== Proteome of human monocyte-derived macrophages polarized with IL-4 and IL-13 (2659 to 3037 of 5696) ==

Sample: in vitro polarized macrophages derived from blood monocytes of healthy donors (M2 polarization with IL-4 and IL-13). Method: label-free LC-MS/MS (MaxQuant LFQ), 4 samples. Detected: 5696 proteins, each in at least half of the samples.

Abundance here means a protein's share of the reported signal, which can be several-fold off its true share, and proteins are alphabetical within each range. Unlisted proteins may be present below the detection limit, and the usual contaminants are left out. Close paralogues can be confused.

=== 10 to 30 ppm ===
  ABCB7, Iron-sulfur clusters transporter ABCB7, mitochondrial
  ACAD8, Isobutyryl-CoA dehydrogenase, mitochondrial
  ACP3, Prostatic acid phosphatase
  ADCY7, Adenylate cyclase type 7
  AGAP3, Arf-GAP with GTPase, ANK repeat and PH domain-containing protein 3
  AGO1, Protein argonaute-1
  AGPAT3, 1-acyl-sn-glycerol-3-phosphate acyltransferase gamma
  AKAP8, A-kinase anchor protein 8
  ALAS1, 5-aminolevulinate synthase, non-specific, mitochondrial
  ALG1, Chitobiosyldiphosphodolichol beta-mannosyltransferase
  ALG5, Dolichyl-phosphate beta-glucosyltransferase
  ALOX15B, Polyunsaturated fatty acid lipoxygenase ALOX15B
  ANKHD1, Ankyrin repeat and KH domain-containing protein 1
  ARHGEF11, Rho guanine nucleotide exchange factor 11
  ARMH3, Armadillo-like helical domain-containing protein 3
  ARPC5L, Actin-related protein 2/3 complex subunit 5-like protein
  ATP2B4, Plasma membrane calcium-transporting ATPase 4
  ATP2C1, Calcium-transporting ATPase type 2C member 1
  ATP6AP2, Renin receptor
  ATP8A1, Phospholipid-transporting ATPase IA
  B4GALT1, Beta-1,4-galactosyltransferase 1
  BABAM2, BRISC and BRCA1-A complex member 2
  BACC1, BPTF-associated chromatin complex component 1
  BCAS2, Pre-mRNA-splicing factor SPF27
  BICD2, Protein bicaudal D homolog 2
  BIRC6, Dual E2 ubiquitin-conjugating enzyme/E3 ubiquitin-protein ligase BIRC6
  BLOC1S1, Biogenesis of lysosome-related organelles complex 1 subunit 1
  BNIP2, BCL2 interacting protein 2
  BZW2, eIF5-mimic protein 1
  C11orf54, Ester hydrolase C11orf54
  CAMK2G, Calcium/calmodulin-dependent protein kinase type II subunit gamma
  CAPN7, Calpain-7
  CARD19, Caspase recruitment domain-containing protein 19
  CASP8, Caspase-8
  CBFB, Core-binding factor subunit beta
  CCDC158, Coiled-coil domain-containing protein 158
  CCDC25, Coiled-coil domain-containing protein 25
  CCS, Copper chaperone for superoxide dismutase
  CCZ1B/CCZ1, Vacuolar fusion protein CCZ1 homolog B
  CD33, Myeloid cell surface antigen CD33
  CD58, Lymphocyte function-associated antigen 3
  CDC42BPB, Serine/threonine-protein kinase MRCK beta
  CDIPT, CDP-diacylglycerol--inositol 3-phosphatidyltransferase
  CDK11B, Cyclin-dependent kinase 11B
  CFB, Complement factor B
  CHCHD4, Mitochondrial intermembrane space import and assembly protein 40
  CHI3L1, Chitinase-3-like protein 1
  CHM, Rab proteins geranylgeranyltransferase component A 1
  CHMP1A, Charged multivesicular body protein 1a
  CHMP6, Charged multivesicular body protein 6
  CHTOP, Chromatin target of PRMT1 protein
  CLIP2, CAP-Gly domain-containing linker protein 2
  CMC1, COX assembly mitochondrial protein homolog
  CMPK2, UMP-CMP kinase 2, mitochondrial
  COA6, Cytochrome c oxidase assembly factor 6 homolog
  COG7, Conserved oligomeric Golgi complex subunit 7
  COMMD6, COMM domain-containing protein 6
  COMMD8, COMM domain-containing protein 8
  COPS7A, COP9 signalosome complex subunit 7a
  COQ5, 2-methoxy-6-polyprenyl-1,4-benzoquinol methylase, mitochondrial
  COX7A2L, Cytochrome c oxidase subunit 7A2-like, mitochondrial
  CPSF1, Cleavage and polyadenylation specificity factor subunit 1
  CRAT, Carnitine O-acetyltransferase
  CRELD2, Protein disulfide isomerase CRELD2
  CRTAP, Cartilage-associated protein
  CRYZL1, Quinone oxidoreductase-like protein 1
  CSF2RA, Granulocyte-macrophage colony-stimulating factor receptor subunit alpha
  CSTF3, Cleavage stimulation factor subunit 3
  CTTNBP2NL, CTTNBP2 N-terminal-like protein
  CWF19L1, CWF19-like protein 1
  CYB5R4, Cytochrome b5 reductase 4
  CYP2S1, Cytochrome P450 2S1
  CYP51A1, Lanosterol 14-alpha demethylase
  CYTH1, Cytohesin-1
  DAGLB, Diacylglycerol lipase-beta
  DAP3, Small ribosomal subunit protein mS29
  DBR1, Lariat debranching enzyme
  DBT, Lipoamide acyltransferase component of branched-chain alpha-keto acid dehydrogenase complex, mitochondrial
  DCPS, m7GpppX diphosphatase
  DCTD, Deoxycytidylate deaminase
  DCTN6, Dynactin subunit 6
  DDX24, ATP-dependent RNA helicase DDX24
  DEF6, Differentially expressed in FDCP 6 homolog
  DENR, Density-regulated protein
  DHX29, ATP-dependent RNA helicase DHX29
  DIAPH2, Protein diaphanous homolog 2
  DNAJB6, DnaJ homolog subfamily B member 6
  DNAJC11, DnaJ homolog subfamily C member 11
  DOCK5, Dedicator of cytokinesis protein 5
  DOK1, Docking protein 1
  DPM3, Dolichol-phosphate mannosyltransferase subunit 3
  DYNLT1, Dynein light chain Tctex-type 1
  EIF4G3, Eukaryotic translation initiation factor 4 gamma 3
  EIPR1, EARP and GARP complex-interacting protein 1
  ELP1, Elongator complex protein 1
  EMC10, ER membrane protein complex subunit 10
  EOGT, EGF domain-specific O-linked N-acetylglucosamine transferase
  EPG5, Ectopic P granules protein 5 homolog
  ERLEC1, Endoplasmic reticulum lectin 1
  ERLIN1, Erlin-1
  ERMP1, Endoplasmic reticulum metallopeptidase 1
  F8A1, 40-kDa huntingtin-associated protein
  FADS2, Acyl-CoA 6-desaturase
  FAHD2A/FAHD2B, Oxaloacetate tautomerase FAHD2A, mitochondrial
  FAM3C, Protein FAM3C
  FAM50A, Protein FAM50A
  FAM98A, Protein FAM98A
  FCGR1A/FCGR1BP, High affinity immunoglobulin gamma Fc receptor I
  FN3KRP, Ketosamine-3-kinase
  FYCO1, FYVE and coiled-coil domain-containing protein 1
  GALNT7, N-acetylgalactosaminyltransferase 7
  GAR1, H/ACA ribonucleoprotein complex subunit 1
  GATC, Glutamyl-tRNA(Gln) amidotransferase subunit C, mitochondrial
  GBA2, Non-lysosomal glucosylceramidase
  GCC2, GRIP and coiled-coil domain-containing protein 2
  GCDH, Glutaryl-CoA dehydrogenase, mitochondrial
  GDE1, Glycerophosphodiester phosphodiesterase 1
  GET4, Golgi to ER traffic protein 4 homolog
  GLRX5, Glutaredoxin-related protein 5, mitochondrial
  GMEB1, Glucocorticoid modulatory element-binding protein 1
  GNG2, Guanine nucleotide-binding protein G(I)/G(S)/G(O) subunit gamma-2
  GOLGA4, Golgin subfamily A member 4
  GOPC, Golgi-associated PDZ and coiled-coil motif-containing protein
  GOSR2, Golgi SNAP receptor complex member 2
  GPSM3, G-protein-signaling modulator 3
  GRSF1, G-rich sequence factor 1
  GSTZ1, Maleylacetoacetate isomerase
  GTF2F2, General transcription factor IIF subunit 2
  GTPBP1, GTP-binding protein 1
  GUK1, Guanylate kinase
  HAT1, Histone acetyltransferase type B catalytic subunit
  HAVCR2, Hepatitis A virus cellular receptor 2
  HBS1L, HBS1-like protein
  HDAC2, Histone deacetylase 2
  HEATR3, HEAT repeat-containing protein 3
  HEATR5B, HEAT repeat-containing protein 5B
  HECTD1, E3 ubiquitin-protein ligase HECTD1
  HIGD1A, HIG1 domain family member 1A, mitochondrial
  HIP1, Huntingtin-interacting protein 1
  HMGA1, High mobility group protein HMG-I/HMG-Y
  HMGN1, Non-histone chromosomal protein HMG-14
  HSD17B14, L-fucose dehydrogenase
  HSDL1, Inactive hydroxysteroid dehydrogenase-like protein 1
  HTATSF1, 17S U2 SnRNP complex component HTATSF1
  IFIT3, Interferon-induced protein with tetratricopeptide repeats 3
  IFIT5, Interferon-induced protein with tetratricopeptide repeats 5
  IGBP1, Immunoglobulin-binding protein 1
  IGFLR1, IGF-like family receptor 1
  IGSF6, Immunoglobulin superfamily member 6
  IKBIP, Inhibitor of nuclear factor kappa-B kinase-interacting protein
  ILKAP, Integrin-linked kinase-associated serine/threonine phosphatase 2C
  IPO13, Importin-13
  IQSEC1, IQ motif and SEC7 domain-containing protein 1
  IRAK4, Interleukin-1 receptor-associated kinase 4
  ISOC1, Isochorismatase domain-containing protein 1
  ITSN1, Intersectin-1
  IVNS1ABP, Influenza virus NS1A-binding protein
  JAK1, Tyrosine-protein kinase JAK1
  JPT1, Jupiter microtubule associated homolog 1
  KDSR, 3-ketodihydrosphingosine reductase
  KIFBP, KIF-binding protein
  KPNA6, Importin subunit alpha-7
  LANCL1, Glutathione S-transferase LANCL1
  LANCL2, LanC-like protein 2
  LARP4B, La-related protein 4B
  LIMD2, LIM domain-containing protein 2
  LIMK1, LIM domain kinase 1
  LPCAT3, Lysophospholipid acyltransferase 5
  LRRC40, Leucine-rich repeat-containing protein 40
  LRRFIP2, Leucine-rich repeat flightless-interacting protein 2
  LSM4, U6 snRNA-associated Sm-like protein LSm4
  LSM8, U6 snRNA-associated Sm-like protein LSm8
  LUC7L3, Luc7-like protein 3
  LUZP1, Leucine zipper protein 1
  MAN2C1, Alpha-mannosidase 2C1
  MAPRE2, Microtubule-associated protein RP/EB family member 2
  MBP, Myelin basic protein
  MFN1, Mitofusin-1
  MIEN1, Migration and invasion enhancer 1
  MIPEP, Mitochondrial intermediate peptidase
  MIX23, Protein MIX23
  MKNK1, MAP kinase-interacting serine/threonine-protein kinase 1
  MPV17, Mitochondrial inner membrane protein Mpv17
  MRPL13, Large ribosomal subunit protein uL13m
  MRPL37, Large ribosomal subunit protein mL37
  MRPL39, Large ribosomal subunit protein mL39
  MRPL46, Large ribosomal subunit protein mL46
  MRPS2, Small ribosomal subunit protein uS2m
  MRPS22, Small ribosomal subunit protein mS22
  MRPS34, Small ribosomal subunit protein mS34
  MRPS6, Small ribosomal subunit protein bS6m
  MRPS7, Small ribosomal subunit protein uS7m
  MT1H/MT1HL1, Metallothionein-1H
  MTHFR, Methylenetetrahydrofolate reductase (NADPH)
  MTMR10, Myotubularin-related protein 10
  MTMR14, Phosphatidylinositol-3,5-bisphosphate 3-phosphatase MTMR14
  MTOR, Serine/threonine-protein kinase mTOR
  MYADM, Myeloid-associated differentiation marker
  MYCBP, c-Myc-binding protein
  MYD88, Myeloid differentiation primary response protein MyD88
  NADSYN1, Glutamine-dependent NAD(+) synthetase
  NAT10, RNA cytidine acetyltransferase
  NBAS, NBAS subunit of NRZ tethering complex
  NDRG3, Protein NDRG3
  NDUFB1, NADH dehydrogenase [ubiquinone] 1 beta subcomplex subunit 1
  NDUFB3, NADH dehydrogenase [ubiquinone] 1 beta subcomplex subunit 3
  NDUFS7, NADH dehydrogenase [ubiquinone] iron-sulfur protein 7, mitochondrial
  NEDD8, NEDD8 ubiquitin like modifier
  NFKBIE, NF-kappa-B inhibitor epsilon
  NFU1, NFU1 iron-sulfur cluster scaffold homolog, mitochondrial
  NHLRC2, NHL repeat-containing protein 2
  NIF3L1, NIF3-like protein 1
  NOLC1, Nucleolar and coiled-body phosphoprotein 1
  NUDCD2, NudC domain-containing protein 2
  NUDT9, ADP-ribose pyrophosphatase, mitochondrial
  NUP133, Nuclear pore complex protein Nup133
  NUP153, Nuclear pore complex protein Nup153
  NUP214, Nuclear pore complex protein Nup214
  OGA, Protein O-GlcNAcase
  OTULINL, Inactive ubiquitin thioesterase OTULINL
  OVCA2, Esterase OVCA2
  OXCT1, Succinyl-CoA:3-ketoacid coenzyme A transferase 1, mitochondrial
  PARN, Poly(A)-specific ribonuclease PARN
  PARVB, Beta-parvin
  PAXX, Protein PAXX
  PBRM1, Protein polybromo-1
  PBXIP1, Pre-B-cell leukemia transcription factor-interacting protein 1
  PCCB, Propionyl-CoA carboxylase beta chain, mitochondrial
  PCYT2, Ethanolamine-phosphate cytidylyltransferase
  PDCL3, Phosducin-like protein 3
  PDLIM7, PDZ and LIM domain protein 7
  PDPK1/PDPK2P, 3-phosphoinositide-dependent protein kinase 1
  PDPR, Pyruvate dehydrogenase phosphatase regulatory subunit, mitochondrial
  PELO, Protein pelota homolog
  PES1, Pescadillo homolog
  PIGS, GPI-anchor transamidase component PIGS
  PIGT, GPI-anchor transamidase component PIGT
  PIK3C3, Phosphatidylinositol 3-kinase catalytic subunit type 3
  PIP5K1C, Phosphatidylinositol 4-phosphate 5-kinase type-1 gamma
  PLD1, Phospholipase D1
  PLEKHA2, Pleckstrin homology domain-containing family A member 2
  PLIN2, Perilipin-2
  PLXDC2, Plexin domain-containing protein 2
  POLDIP2, Polymerase delta-interacting protein 2
  POLR2E, DNA-directed RNA polymerases I, II, and III subunit RPABC1
  PPM1L, Protein phosphatase 1L
  PPP1CC, Serine/threonine-protein phosphatase PP1-gamma catalytic subunit
  PPP1R12C, Protein phosphatase 1 regulatory subunit 12C
  PPP1R2/PPP1R2B, Protein phosphatase inhibitor 2
  PPP1R8, Nuclear inhibitor of protein phosphatase 1
  PRKACB, cAMP-dependent protein kinase catalytic subunit beta
  PRKRA, Interferon-inducible double-stranded RNA-dependent protein kinase activator A
  PRPSAP1, Phosphoribosyl pyrophosphate synthase-associated protein 1
  PSAT1, Phosphoserine aminotransferase
  PSMG2, Proteasome assembly chaperone 2
  PSPH, Phosphoserine phosphatase
  PTDSS1, Phosphatidylserine synthase 1
  PTPN9, Tyrosine-protein phosphatase non-receptor type 9
  PUM1, Pumilio homolog 1
  PWP1, Periodic tryptophan protein 1 homolog
  PXK, PX domain-containing protein kinase-like protein
  RAB4A, Ras-related protein Rab-4A
  RABEP2, Rab GTPase-binding effector protein 2
  RABGEF1, Rab5 GDP/GTP exchange factor
  RABIF, Guanine nucleotide exchange factor MSS4
  RAPGEF1, Rap guanine nucleotide exchange factor 1
  RAPH1, Ras-associated and pleckstrin homology domains-containing protein 1
  RAVER1, Ribonucleoprotein PTB-binding 1
  RBM10, RNA-binding protein 10
  RBM15, RNA-binding protein 15
  RBM17, Splicing factor 45
  RCN2, Reticulocalbin-2
  RELB, Transcription factor RelB
  RGL1, Ral guanine nucleotide dissociation stimulator-like 1
  RHOC, Rho-related GTP-binding protein RhoC
  RHOT2, Mitochondrial Rho GTPase 2
  RIPOR1, Rho family-interacting cell polarization regulator 1
  RNASE1, Ribonuclease pancreatic
  RNF181, E3 ubiquitin-protein ligase RNF181
  RNF20, E3 ubiquitin-protein ligase BRE1A
  RNF40, E3 ubiquitin-protein ligase BRE1B
  S100A12, Protein S100-A12
  SAP18, Histone deacetylase complex subunit SAP18
  SART1, U4/U6.U5 tri-snRNP-associated protein 1
  SCYL2, SCY1-like protein 2
  SDF2, Stromal cell-derived factor 2
  SELENOT, Thioredoxin reductase-like selenoprotein T
  SEPHS1, Selenide, water dikinase 1
  SEPHS2, Selenide, water dikinase 2
  SGSH, N-sulphoglucosamine sulphohydrolase
  SH3GLB2, Endophilin-B2
  SLC12A6, Solute carrier family 12 member 6
  SLC12A7, Solute carrier family 12 member 7
  SLC15A4, Solute carrier family 15 member 4
  SLC16A1, Monocarboxylate transporter 1
  SLC17A5, Sialin
  SLC25A19, Mitochondrial thiamine pyrophosphate carrier
  SLC27A4, Long-chain fatty acid transport protein 4
  SLC33A1, Acetyl-coenzyme A transporter 1
  SLC35A4, SLC35A4 upstream open reading frame protein
  SLC36A1, Proton-coupled amino acid transporter 1
  SLC37A2, Glucose-6-phosphate exchanger SLC37A2
  SLC9A9, Sodium/hydrogen exchanger 9
  SMAP1, Stromal membrane-associated protein 1
  SMARCD2, SWI/SNF-related matrix-associated actin-dependent regulator of chromatin subfamily D member 2
  SMARCE1, SWI/SNF-related matrix-associated actin-dependent regulator of chromatin subfamily E member 1
  SMCHD1, Structural maintenance of chromosomes flexible hinge domain-containing protein 1
  SNX17, Sorting nexin-17
  SNX29, Sorting nexin-29
  SNX30, Sorting nexin-30
  SORT1, Sortilin
  SPATS2L, SPATS2-like protein
  SPECC1, Cytospin-B
  SPI1, Transcription factor PU.1
  SPRYD4, SPRY domain-containing protein 4
  SRM, Spermidine synthase
  SRSF11, Serine/arginine-rich splicing factor 11
  SSR3, Translocon-associated protein subunit gamma
  STAM, Signal transducing adapter molecule 1
  STK11IP, Serine/threonine-protein kinase 11-interacting protein
  STK38, Serine/threonine-protein kinase 38
  STRN3, Striatin-3
  STX16, Syntaxin-16
  STX8, Syntaxin-8
  SUMO1, Small ubiquitin-related modifier 1
  SUMO2, Small ubiquitin-related modifier 2
  SYMPK, Symplekin
  SYNJ2BP, Synaptojanin-2-binding protein
  TAB1, TGF-beta-activated kinase 1 and MAP3K7-binding protein 1
  TACO1, Translational activator of cytochrome c oxidase 1
  TBC1D13, TBC1 domain family member 13
  TBC1D23, TBC1 domain family member 23
  TBC1D2B, TBC1 domain family member 2B
  TBRG4, FAST kinase domain-containing protein 4
  TDRD7, Tudor domain-containing protein 7
  TIA1, Cytotoxic granule associated RNA binding protein TIA1
  TIMM10, Mitochondrial import inner membrane translocase subunit Tim10
  TIMM8A, Mitochondrial import inner membrane translocase subunit Tim8 A
  TIMM9, Mitochondrial import inner membrane translocase subunit Tim9
  TMEM126A, Transmembrane protein 126A
  TMEM214, Transmembrane protein 214
  TNFRSF14, Tumor necrosis factor receptor superfamily member 14
  TNIP1, TNFAIP3-interacting protein 1
  TNS1, Tensin-1
  TRABD, TraB domain-containing protein
  TRAF1, TNF receptor-associated factor 1
  TRAFD1, TRAF-type zinc finger domain-containing protein 1
  TRAM1, Translocating chain-associated membrane protein 1
  TRAPPC1, Trafficking protein particle complex subunit 1
  TRAPPC10, Trafficking protein particle complex subunit 10
  TRAPPC2L, Trafficking protein particle complex subunit 2-like protein
  TRAPPC4, Trafficking protein particle complex subunit 4
  TRAPPC5, Trafficking protein particle complex subunit 5
  TRAPPC6B, Trafficking protein particle complex subunit 6B
  TRIM32, E3 ubiquitin-protein ligase TRIM32
  TRIM65, E3 ubiquitin-protein ligase TRIM65
  TRIO, Triple functional domain protein
  TRMT10C, tRNA methyltransferase 10 homolog C
  TTC1, Tetratricopeptide repeat protein 1
  TTC38, Tetratricopeptide repeat protein 38
  TUBA1C, Tubulin alpha-1C chain
  UBA5, Ubiquitin-like modifier-activating enzyme 5
  UBE3C, Ubiquitin-protein ligase E3C
  UBLCP1, Ubiquitin-like domain-containing CTD phosphatase 1
  UBR1, E3 ubiquitin-protein ligase UBR1
  UBXN4, UBX domain-containing protein 4
  UNC93B1, Protein unc-93 homolog B1
  VAMP7, Vesicle-associated membrane protein 7
  VPS25, Vacuolar protein-sorting-associated protein 25
  VPS50, Syndetin
  WBP11, WW domain-binding protein 11
  WDR5, WD repeat-containing protein 5
  XPO4, Exportin-4
  XPOT, Exportin-T
  YTHDF2, YTH domain-containing family protein 2
  ZC3H15, Zinc finger CCCH domain-containing protein 15
  ZNFX1, NFX1-type zinc finger-containing protein 1
  ZNRF2, E3 ubiquitin-protein ligase ZNRF2
  ZPR1, Zinc finger protein ZPR1